Pleurotus ostreatus PLEOSDRAFT_1112600, Minor extracellular protease vpr

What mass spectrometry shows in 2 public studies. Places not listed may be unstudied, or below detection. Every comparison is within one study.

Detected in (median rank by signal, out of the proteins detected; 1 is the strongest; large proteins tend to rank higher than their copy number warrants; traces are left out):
  cultured cells [no. 270 of 3500 (2 studies, 150 to 390)]

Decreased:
  xylose only vs glucose only as carbon source — Pleurotus ostreatus mycelium grown in submerged culture — 3.1-fold (n=2)
  30% glucose/70% xylose vs glucose only as carbon source — Pleurotus ostreatus mycelium grown in submerged culture — 1.7-fold (n=2)